**TG 48:1**

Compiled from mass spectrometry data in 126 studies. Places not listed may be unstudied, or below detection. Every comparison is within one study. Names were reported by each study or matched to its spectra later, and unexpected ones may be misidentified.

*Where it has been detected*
• blood plasma (Homo sapiens) — 20 studies
• liver (Mus musculus) — 11 studies
• blood plasma (Mus musculus) — 8 studies
• blood serum (Homo sapiens) — 7 studies
• feces (Homo sapiens) — 4 studies
• subcutaneous adipose tissue (Homo sapiens) — 3 studies
• heart (Mus musculus) — 3 studies
• retina (Mus musculus) — 3 studies
• sciatic nerve (Mus musculus) — 3 studies
• breast cancer cell lines (Homo sapiens) — 2 studies
• kidney cancer cell lines (Homo sapiens) — 2 studies
• liver cancer cell lines (Homo sapiens) — 2 studies
• prostate cancer cell lines (Homo sapiens) — 2 studies
• stomach cancer cell lines (Homo sapiens) — 2 studies
• thyroid cancer cells (Homo sapiens) — 2 studies
• urinary tract cancer cells (Homo sapiens) — 2 studies
• visceral adipose tissue (Homo sapiens) — 2 studies
• urine (Homo sapiens) — 2 studies
• Huh-7 Lok cells (Homo sapiens) — 2 studies
• liver (Homo sapiens) — 2 studies
• cecal contents (Mus musculus) — 2 studies
• peritoneal macrophages (Mus musculus) — 2 studies
• bone marrow-derived macrophages (Mus musculus) — 2 studies
• kidney (Mus musculus) — 2 studies
• skeletal muscle (Mus musculus) — 2 studies
• cerebral cortex (Mus musculus) — 2 studies
• lung airways (Mus musculus) — 2 studies
• blood serum (Mus musculus) — 2 studies
• blood plasma (Rattus norvegicus) — 2 studies
• feces (microbial community with Homo sapiens) — 2 studies
• eggs (Aedes albopictus) — 1 study
• bulb (Allium sativum) — 1 study
• blood plasma (Bos taurus) — 1 study
• uterine flush (Bos taurus) — 1 study
• follicular fluid (Bos taurus) — 1 study
• duodenum (Canis lupus familiaris) — 1 study
• ileum (Canis lupus familiaris) — 1 study
• blood plasma (Canis lupus familiaris) — 1 study
• skeletal muscle (Danio rerio) — 1 study
• head (Drosophila melanogaster) — 1 study
• fruit (Fragaria x ananassa) — 1 study
• autonomic ganglia cancer cell lines (Homo sapiens) — 1 study
• biliary tract cancer cell lines (Homo sapiens) — 1 study
• bone cancer cell lines (Homo sapiens) — 1 study
• central nervous system cancer cell lines (Homo sapiens) — 1 study
• endometrium cancer cell lines (Homo sapiens) — 1 study
• haematopoietic and lymphoid cancer cell lines (Homo sapiens) — 1 study
• large intestine cancer cell lines (Homo sapiens) — 1 study
• lung cancer cell lines (Homo sapiens) — 1 study
• esophagus cancer cell lines (Homo sapiens) — 1 study
• ovary cancer cell lines (Homo sapiens) — 1 study
• pancreas cancer cell lines (Homo sapiens) — 1 study
• pleura cancer cell lines (Homo sapiens) — 1 study
• salivary gland cancer cell lines (Homo sapiens) — 1 study
• skin cancer cell lines (Homo sapiens) — 1 study
• soft tissue cancer cell lines (Homo sapiens) — 1 study
• upper aerodigestive tract cancer cell lines (Homo sapiens) — 1 study
• MDA-MB-468 cells (Homo sapiens) — 1 study
• adipocytes (Homo sapiens) — 1 study
• Huh7 cells (Homo sapiens) — 1 study
• GSC 8-11 cells (Homo sapiens) — 1 study
• pancreatic cyst fluid (Homo sapiens) — 1 study
• skeletal muscle (Homo sapiens) — 1 study
• muscle (Homo sapiens) — 1 study
• cerebrospinal fluid (Homo sapiens) — 1 study
• AML cell lines (Homo sapiens) — 1 study
• B-cell ALL cell lines (Homo sapiens) — 1 study
• B-cell lymphoma cell lines (Homo sapiens) — 1 study
• CML cell lines (Homo sapiens) — 1 study
• Ewing sarcoma cell lines (Homo sapiens) — 1 study
• T-cell ALL cell lines (Homo sapiens) — 1 study
• T-cell lymphoma cell lines (Homo sapiens) — 1 study
• bile duct cancer cell lines (Homo sapiens) — 1 study
• chondrosarcoma cell lines (Homo sapiens) — 1 study
• colorectal cancer cell lines (Homo sapiens) — 1 study
• endometrial cancer cell lines (Homo sapiens) — 1 study
• esophageal cancer cell lines (Homo sapiens) — 1 study
• giant cell tumor cells (Homo sapiens) — 1 study
• glioma cells (Homo sapiens) — 1 study
• other leukemia cell lines (Homo sapiens) — 1 study
• NSCLC cell lines (Homo sapiens) — 1 study
• small cell lung cancer cells (Homo sapiens) — 1 study
• Burkitt lymphoma cell lines (Homo sapiens) — 1 study
• diffuse large B-cell lymphoma cell lines (Homo sapiens) — 1 study
• Hodgkin lymphoma cell lines (Homo sapiens) — 1 study
• medulloblastoma cell lines (Homo sapiens) — 1 study
• melanoma cell lines (Homo sapiens) — 1 study
• mesothelioma cell lines (Homo sapiens) — 1 study
• multiple myeloma cells (Homo sapiens) — 1 study
• neuroblastoma cell lines (Homo sapiens) — 1 study
• osteosarcoma cell lines (Homo sapiens) — 1 study
• ovarian cancer cell lines (Homo sapiens) — 1 study
• pancreatic cancer cell lines (Homo sapiens) — 1 study
• soft tissue sarcoma cells (Homo sapiens) — 1 study
• upper aerodigestive cancer cells (Homo sapiens) — 1 study
• K562 cells (Homo sapiens) — 1 study
• tongue (Homo sapiens) — 1 study
• BT-549 cells (Homo sapiens) — 1 study
• CD4+ T cells (Homo sapiens) — 1 study
• breast milk (Homo sapiens) — 1 study
• prostate (Homo sapiens) — 1 study
• 22Rv1 cells (Homo sapiens) — 1 study
• BE(2) cells (Homo sapiens) — 1 study
• CHLA-122 cells (Homo sapiens) — 1 study
• CHLA-15 cells (Homo sapiens) — 1 study
• hepatocytes (Homo sapiens) — 1 study
• HCT116 cells (Homo sapiens) — 1 study
• HEK293T cells (Homo sapiens) — 1 study
• thyroid (Homo sapiens) — 1 study
• hippocampus (Homo sapiens) — 1 study
• aortic valve (Homo sapiens) — 1 study
• frontal cortex (Homo sapiens) — 1 study
• Hep3B cells (Homo sapiens) — 1 study
• A549 cells (Homo sapiens) — 1 study
• leaf (Lactuca sativa) — 1 study
• fruit (Malus domestica) — 1 study
• juvenile whole animal (Metacarcinus magister) — 1 study
• proximal small intestine (Mus musculus) — 1 study
• distal small intestine (Mus musculus) — 1 study
• dorsal root ganglion (Mus musculus) — 1 study
• macrophages (Mus musculus) — 1 study
• epididymal adipose tissue (Mus musculus) — 1 study
• cecum (Mus musculus) — 1 study
• cecum (Mus musculus with Bacteroides thetaiotaomicron) — 1 study
• ear skin (Mus musculus) — 1 study
• blood serum (Mus musculus with Toxoplasma gondii) — 1 study
• inguinal adipose tissue (Mus musculus) — 1 study
• perigonadal adipose tissue (Mus musculus) — 1 study
• heart ventricle (Mus musculus) — 1 study
• MC38 tumor (Mus musculus) — 1 study
• visceral adipose tissue (Mus musculus) — 1 study
• feces (Mus musculus) — 1 study
• CD4+ T cells (Mus musculus) — 1 study
• portal vein plasma (Mus musculus) — 1 study
• leaf (Ocimum basilicum) — 1 study
• supraspinatus muscle (Rattus norvegicus) — 1 study
• distal colon (Rattus norvegicus) — 1 study
• colon (Rattus norvegicus) — 1 study
• intestinal neoplasm (Rattus norvegicus) — 1 study
• liver (Rattus norvegicus) — 1 study
• blood serum (Rattus norvegicus) — 1 study
• kidney (Rattus norvegicus) — 1 study
• lung (Rattus norvegicus) — 1 study
• brown adipose tissue (Rattus norvegicus) — 1 study
• fruit (Solanum lycopersicum) — 1 study

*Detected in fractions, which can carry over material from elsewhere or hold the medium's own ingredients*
• corpus luteum, lipid droplets (Bos taurus) — 1 study
• culture medium (Homo sapiens) — 1 study
• blood plasma, HDL (Homo sapiens) — 1 study
• skeletal muscle, mitochondria (Homo sapiens) — 1 study
• frontal cortex, extracellular vesicles (Homo sapiens) — 1 study
• endothelial cells, extracellular vesicles (Mus musculus) — 1 study
• kidney cortex, mitochondria (Rattus norvegicus) — 1 study
• cultured cells, culture medium (Veillonella parvula) — 1 study

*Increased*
• calcific vs mildly diseased section, in bicuspid aortic valve tissue from male patients with fibro-calcific aortic valve disease: 3-fold (n=4)
• diet reversal to 10% fat vs continued high-fat diet, both with streptozotocin, at 24 weeks, in blood plasma of male C57BL/6 mice: 1.7-fold (n=9)
• enteral nutrition diet vs omnivore diet, day 5, in blood plasma of healthy adult volunteers: 2.5-fold (n=9)
• lauric acid-rich diet vs normal chow, both with vehicle, in plasma of female mice with experimental autoimmune encephalomyelitis: 16-fold (n=9)
• after meal vs before meal, high-fat diet, in blood plasma of rats fed a high-fat diet: 2.4-fold (n=10)
• PTEN and TP53 knockout vs wild type, both 1 month old, in human iPSC-derived brain organoids: 2.1-fold (n=5)
• PTEN, TP53, CDKN2A and CDKN2B knockout vs wild type, both 1 month old, in human iPSC-derived brain organoids: 2-fold (n=5)
• PTEN and TP53 knockout vs wild type, both 4 months old, in human iPSC-derived brain organoids: 3.5-fold (n=5)
• PTEN, TP53, CDKN2A and CDKN2B knockout vs wild type, both 4 months old, in human iPSC-derived brain organoids: 2.5-fold (n=5)
• exclusive enteral nutrition diet vs omnivore diet, in stool of healthy adult volunteers: 2.5-fold (n=10)
• outer layer of 3D spheroid vs 2D monolayer, in human HCT 116 colon carcinoma cells: 2.4-fold (n=4)
• infarct region 3 h after ischemia/reperfusion vs sham control, in left ventricle heart tissue of mice: 13-fold (n=6)
• infarct region 24 h after ischemia/reperfusion vs sham control, in left ventricle heart tissue of mice: 2.5-fold (n=6)
• border region 3 h after ischemia/reperfusion vs sham control, in left ventricle heart tissue of mice: 8.7-fold (n=6)
• fatty acid-enriched medium vs untreated, in cultured primary human hepatocytes: 2.6-fold (n=4)
• PFOA vs vehicle, in liver of male humanized PPARa mice: 4.3-fold (n=5)
• maternal high-fat diet vs maternal control diet, offspring on control diet, in liver of adult male C57BL/6 mice: 4.1-fold (n=5)
• high-fat diet for mother and offspring vs control diet for both, in liver of adult male C57BL/6 mice: 5.9-fold (n=4)
• ozone vs filtered air, saline-sensitized, in microdissected lung airways of adult male BALB/c mice: 1.7-fold (n=8)
• 10 days after rotator cuff tear vs before tear, in left supraspinatus muscle of rats: 2.7-fold (n=5)
• 30 days after rotator cuff tear vs before tear, in left supraspinatus muscle of rats: 2.6-fold (n=5)
• 60 days after rotator cuff tear vs before tear, in left supraspinatus muscle of rats: 4.2-fold (n=5)

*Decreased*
• 1 month vs baseline on the Ornish diet, in plasma of obese postmenopausal breast cancer survivors on the Ornish diet weight-loss program: 2.4-fold (n=10)
• 6 months vs baseline on the Ornish diet, in plasma of obese postmenopausal breast cancer survivors on the Ornish diet weight-loss program: 3-fold (n=10)
• high-fat diet vs control diet, at 16 weeks, in blood plasma of male C57BL/6 mice: 4.8-fold (n=10)
• high-fat diet vs control diet, at 24 weeks, in blood plasma of male C57BL/6 mice: 2.3-fold (n=8)
• vegan diet vs omnivore diet, day 5, in blood plasma of healthy adult volunteers: 1.8-fold (n=9)
• high-fat diet vs low-fat control diet, before meal, in blood plasma of rats fed a high-fat diet vs blood plasma of rats fed a low-fat control diet: 2.1-fold (n=10)
• alkylglycerol diet vs standard chow, in dilated cardiomyopathy, in blood plasma of 26-week-old female mice: 1.7-fold (n=7)
• repeated closed-head impacts vs sham, 4 h after, in serum of adult male and female Sprague-Dawley rats: 1.8-fold (n=11)
• fasted vs fed in TgL mice after tamoxifen, in serum of adult mice: 3.2-fold (n=4)
• eleostearic acid (25 µM, 8 h) vs vehicle, both with non-targeting siRNA, in human BT-549 breast cancer cells: 1.7-fold (n=3)
• eleostearic acid (25 µM, 8 h) vs vehicle, both with ACSL1 siRNA, in human BT-549 breast cancer cells: 1.6-fold (n=3)
• Spade vs wild type at 10 weeks, in ear skin of mice at 10 weeks of age: 2.5-fold (n=3)
• oleic acid (24 h) vs basal medium, in wild-type PNPLA3 cells, in human Hep3B cells expressing wild-type PNPLA3: 2.3-fold (n=12)
• oleic acid (24 h) vs basal medium, in PNPLA3(I148M) cells, in human Hep3B cells expressing PNPLA3(I148M): 2.1-fold (n=12)
• aged (112 weeks) vs young (8 weeks), in liver of male C57BL/6J mice: 2.5-fold (n=5)
• high fat diet vs low fat diet, both with vehicle, in liver of adult male C57BL/6J mice: 1.9-fold (n=12)
• myriocin vs no myriocin, both on trans-fatty-acid high-fat diet, in liver of Ldlr-/- mice: 1.5-fold (n=10)
• aged (112 weeks) vs young (8 weeks), in femoral muscle of male C57BL/6J mice: 1.6-fold (n=5)
• oral squamous cell carcinoma vs healthy contralateral tongue tissue, in tongue epithelial tissue of oral cancer patients: 3.1-fold (n=10)

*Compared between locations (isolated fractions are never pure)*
• bone marrow-derived macrophages vs resident peritoneal macrophages, in Mus musculus: 2.4-fold lower (n=6)
• liver vs pancreas cancer cell lines, in Homo sapiens: 2.4-fold higher (n=25)